Title: Escherichia coli arcB (Aerobic respiration control sensor protein ArcB)

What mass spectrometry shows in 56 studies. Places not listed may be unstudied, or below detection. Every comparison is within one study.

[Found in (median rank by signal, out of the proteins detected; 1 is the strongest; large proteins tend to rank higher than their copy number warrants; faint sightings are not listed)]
- cultured cells (Escherichia coli with Escherichia virus T7): #780 of 2700 (1 study)
- cultured cells (Escherichia coli with Piromyces finnis): #650 of 1600 (1 study)
- cultured cells: #920 of 1900 (47 studies, middle half 780 to 1100)
- cultured cells (Escherichia coli with Escherichia phage hildybeyeler): #1100 of 2400 (1 study)
- biofilm: #1100 of 2100 (2 studies)

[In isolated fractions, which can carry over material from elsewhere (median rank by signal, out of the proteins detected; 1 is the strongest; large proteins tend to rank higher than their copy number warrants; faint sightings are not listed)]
- cultured cells, protein aggregates: #110 of 2400 (1 study)
- cultured cells, membrane vesicles, gradient fraction 4: #110 of 2000 (1 study)
- cultured cells, membrane vesicles, gradient fraction 5: #110 of 2000 (1 study)
- cultured cells, membrane vesicles, gradient fraction 6: #130 of 2000 (1 study)
- cultured cells, membrane vesicles, gradient fraction 3: #120 of 1600 (1 study)
- cultured cells, membrane vesicles, gradient fraction 7: #180 of 2000 (1 study)
- cultured cells, membrane vesicles, gradient fraction 11: #200 of 1900 (1 study)
- cultured cells, membrane vesicles, gradient fraction 8: #230 of 2000 (1 study)
- cultured cells, membrane vesicles: #210 of 1500 (1 study)
- cultured cells, membranes: #240 of 1600 (2 studies, 190 to 300)
- cultured cells, insoluble fraction: #500 of 2100 (1 study)

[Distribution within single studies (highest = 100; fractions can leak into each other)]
- fractions of cultured cells: membrane vesicles, gradient fraction 4 100, membrane vesicles, gradient fraction 5 88, membrane vesicles, gradient fraction 3 81, membrane vesicles, gradient fraction 6 70, down to membrane vesicles 46
- fractions of cultured cells: Tris/Triton X-100-soluble fraction 100, Tris/SDS-soluble fraction 27

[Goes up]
- Escherichia coli K-12 DH5α cells grown in M9LB medium | exponential phase vs lag phase | 1.4× (n=3)
- Escherichia coli K-12 MG1655 cells grown in Gutnick minimal medium and nitrogen-starved for 24 h | sdsR deletion vs wild type | 1.4× (n=3)

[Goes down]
- Escherichia coli W3110 Δrha cells carrying a rhamnose-inducible expression vector, grown in LB | periplasmic hGH production (DsbA signal peptide) vs empty vector | 1.6× (n=3)
- Escherichia coli K-12 cells growing in LB | 90 min outgrowth vs stationary phase (0 min) | 4.5× (n=2)
- Escherichia coli BW25113 cells grown anaerobically in LB with nitrate | mnmA deletion vs wild type | 2.4× (n=3)

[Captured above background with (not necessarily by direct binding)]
- pull-downs from Escherichia coli MG1655 lysate with immobilized DXPS-ABP 1 adducts | DXPS-ABP 1 adduct pull-down vs biotin control | 20× (n=3, technical repeats)

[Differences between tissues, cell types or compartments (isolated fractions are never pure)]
- Escherichia coli K-12 MG1655 cells grown in LB to early stationary phase | Tris/Triton X-100-soluble fraction vs Tris-soluble fraction | quantified only in Triton-soluble (n=3)
- Escherichia coli K-12 MG1655 cells grown in LB to early stationary phase | Tris/SDS-soluble fraction vs Tris-soluble fraction | quantified only in SDS-soluble (n=3)